Chloroplastic import inner membrane translocase subunit HP30-2 (HP30-2), Arabidopsis thaliana [Q9FLT9]

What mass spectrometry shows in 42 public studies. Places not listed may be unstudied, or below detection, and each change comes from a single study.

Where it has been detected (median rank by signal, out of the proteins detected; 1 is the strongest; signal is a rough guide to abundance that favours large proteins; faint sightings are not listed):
  rosette: #1000 of 4600 (2 studies, 980 to 1000)
  shoot: #1300 of 4400 (5 studies, 1100 to 1800)
  cell suspension culture: #1500 of 4800 (1 study)
  cultured cells: #1300 of 3500 (3 studies, 460 to 4400)
  seedling: #1700 of 4200 (14 studies, middle half 1300 to 2300)
  seed: #2600 of 7800 (1 study)
  leaf: #1600 of 2900 (4 studies, 1300 to 1700)
  whole plant: #2000 of 4600 (5 studies, 1400 to 3100)
  seedling (Arabidopsis thaliana with Actinacidiphila bryophytorum): #1600 of 2400 (1 study)
  root: #2700 of 6600 (5 studies, 1400 to 3000)

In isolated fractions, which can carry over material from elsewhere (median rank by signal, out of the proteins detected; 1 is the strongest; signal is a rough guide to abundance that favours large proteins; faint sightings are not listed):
  cultured cells, clathrin-coated vesicles: #460 of 3400 (1 study)
  leaf, membranes: #400 of 1500 (1 study)
  leaf, thylakoid membranes: #530 of 2000 (1 study)
  chloroplasts: #770 of 3700 (1 study)
  seed, polysomes: #1100 of 6400 (1 study)
  root, plasma membrane: #1200 of 4800 (1 study)

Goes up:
  whole seedlings of Arabidopsis thaliana Col-0 grown 3 days in the dark | 24 h white light vs 0 h (etiolated) | 2.2× (n=3)
  whole seedlings of Arabidopsis thaliana Col-0 grown 3 days in the dark | 48 h white light vs 0 h (etiolated) | 3.2× (n=3)
  whole seedlings of Arabidopsis thaliana Col-0 grown 3 days in the dark | 72 h white light vs 0 h (etiolated) | 4.8× (n=3)
  whole seedlings of Arabidopsis thaliana Col-0 grown 3 days in the dark | 96 h white light vs 0 h (etiolated) | 4.3× (n=3)
  6-day-old Arabidopsis thaliana gun1-102 mutant seedlings | lincomycin vs untreated, in gun1-102 mutant | 2.5× (n=3)
  Arabidopsis thaliana cell suspension cultures | light-grown vs dark-grown | 1.5× (n=4)

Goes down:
  seeds of Arabidopsis thaliana accession Cvi-0 vs seeds of Arabidopsis thaliana accession Col-0 | Cvi-0 vs Col-0, imbibed seeds, polysomal fraction | 2.2× (n=3)
  seedlings of Arabidopsis thaliana Col-0 | 150 mM NaCl for 2 days vs untreated, in Col-0 | 1.8× (n=3)
  Arabidopsis thaliana Col-0 plants | carbon starvation vs control with carbon | 2× (n=4)
  Arabidopsis thaliana Col-0 plants | nitrogen starvation vs control with nitrogen | 1.9× (n=4)

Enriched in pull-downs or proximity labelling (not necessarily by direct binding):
  anti-GFP pull-downs of granule-enriched lysate from Arabidopsis thaliana seedlings grown in liquid culture at room temperature | GAPCP1-GFP pull-down vs GFP alone | quantified only in GAPCP1-GFP (n=4)